# Homo sapiens FLT4 (Vascular endothelial growth factor receptor 3)

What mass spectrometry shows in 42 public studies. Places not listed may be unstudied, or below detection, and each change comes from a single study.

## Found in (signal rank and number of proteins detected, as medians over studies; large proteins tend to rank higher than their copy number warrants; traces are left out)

  dermal microvascular endothelial cells — no. 1000 of 6500 (1 study)
  blood serum — no. 300 of 450 (1 study)
  pancreatic β-like cell spheroids — no. 800 of 2400 (1 study)
  testis — no. 1100 of 2000 (1 study)
  placenta barrier model — no. 2100 of 7000 (1 study)
  liver endothelial cells — no. 3000 of 8400 (1 study)
  dermal lymphatic endothelial cells — no. 2300 of 4600 (1 study)
  hCMEC/D3 cells — no. 1900 of 3200 (1 study)
  ventricular zone — no. 1700 of 2600 (1 study)
  umbilical vein endothelial cells — no. 2800 of 6200 (2 studies, 1800 to 3800)
  endothelial colony forming cells — no. 3600 of 8300 (1 study)
  iPSC-derived endothelial cells — no. 3200 of 6700 (1 study)
  brain microvascular endothelial cells — no. 2900 of 5300 (1 study)
  fibroblasts — no. 3500 of 6800 (1 study)
  liver sinusoidal endothelial cells — no. 3900 of 6800 (1 study)
  blood outgrowth endothelial cells — no. 4400 of 8300 (1 study)
  HUVEC — no. 4400 of 8500 (1 study)
  HT-1080 cells — no. 4400 of 8200 (1 study)
  colon organoids — no. 4100 of 6800 (1 study)
  lung endothelial cells — no. 4800 of 8500 (1 study)
  U2OS cells — no. 4600 of 8000 (1 study)
  HFFF-TERT fibroblasts (Homo sapiens with human cytomegalovirus) — no. 4500 of 7300 (1 study)
  SUM159PT cells — no. 4500 of 7200 (1 study)
  GSC456 glioblastoma stem cells — no. 4500 of 7000 (1 study)
  aortic endothelial cells — no. 5000 of 8600 (1 study)
  KYSE-270 cells — no. 5000 of 8300 (1 study)
  kidney endothelial cells — no. 5100 of 8500 (1 study)
  brain endothelial cells — no. 5300 of 8500 (1 study)
  HepG2 cells — no. 5300 of 8200 (1 study)
  cardiac endothelial cells — no. 5600 of 8400 (1 study)

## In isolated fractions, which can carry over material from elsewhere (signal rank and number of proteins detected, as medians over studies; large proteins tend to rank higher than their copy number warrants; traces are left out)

  TOM-1 cells, cell surface — no. 84 of 2300 (1 study)
  blood plasma, extracellular vesicles — no. 210 of 930 (1 study)
  blood plasma, depleted of abundant proteins — no. 240 of 1100 (3 studies, 180 to 460)
  blood serum, depleted of abundant proteins — no. 260 of 1100 (1 study)
  OVCAR-8 cells, cell surface — no. 360 of 1300 (1 study)
  RPE1 cells, DNA-protein cross-links — no. 500 of 2200 (1 study)

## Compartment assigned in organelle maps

  plasma membrane — HEK293 cells

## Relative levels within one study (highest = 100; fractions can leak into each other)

  thyroid cancer cells 100, kidney cancer cell lines 76, stomach cancer cell lines 72, skin cancer cell lines 66, down to prostate cancer cell lines 34
  TOM-1 cells cell surface 100, SUP-B15 cells cell surface 1, BV-173 cells cell surface 1, SEM cells cell surface 1, down to KOPN-8 cells cell surface 1
  ALL-PO cells 100, NALL-1 cells 88, MHH-CALL-2 cells 68, TMD5 cells 67, down to MOLT-4 cells 4

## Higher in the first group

  subarachnoid hemorrhage vs control — cerebrospinal fluid from human patients — 1.7-fold (n=4)
  chloroquine vs untreated, both DDI2 knockout — human Hap1 cells — 1.5-fold (n=2)
  NCGC-6782 (1 µM, 24 h) vs DMSO — human HT-1080 cells — 1.8-fold (n=4)
  wild-type FLI1 overexpression vs empty vector — human MEG-01 megakaryoblastic cells — 2.7-fold (n=4)
  Sertoli cell only syndrome vs obstructive azoospermia with normal spermatogenesis — formalin-fixed paraffin-embedded testis biopsies from men with azoospermia — 2.6-fold (n=9)
  temozolomide for 10 days vs untreated — human U251 glioblastoma cells under continuous temozolomide treatment — 1.9-fold (n=5)

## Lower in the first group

  differentiated cells vs stem cells — differentiated epithelial cells of human colon organoids grown in vitro vs stem cells of human colon organoids grown in vitro — 2.6-fold (n=3)
  YRDC knockdown vs control knockdown, both in high threonine medium — human GSC456 glioblastoma stem cells — 1.5-fold (n=4)
  chronic heat stress 39 °C for 1 day vs 37 °C, Hsp90α knockout — human HEK293T cells — 2.2-fold (n=3)
  chronic heat stress 39 °C for 4 days vs 37 °C, Hsp90α knockout — human HEK293T cells — 1.6-fold (n=3)
  Inflachromene (5 days) vs untreated — proliferative early-passage human IMR90 lung fibroblasts — 4.8-fold (n=3)
  differentiation day 1 (24 h) vs proliferating myoblasts (day -1) — immortalized human KM155C25 skeletal muscle satellite cells — 1.9-fold (n=3)
  differentiation day 2 (48 h) vs proliferating myoblasts (day -1) — immortalized human KM155C25 skeletal muscle satellite cells — 2.3-fold (n=3)
  differentiation day 3 (72 h) vs proliferating myoblasts (day -1) — immortalized human KM155C25 skeletal muscle satellite cells — 2.1-fold (n=3)
  differentiation day 4 (96 h) vs proliferating myoblasts (day -1) — immortalized human KM155C25 skeletal muscle satellite cells — 2.3-fold (n=3)
  palbociclib (7 days) vs DMSO — serum-free culture medium of human MDA-MB-231 breast cancer cells — 1.8-fold (n=3)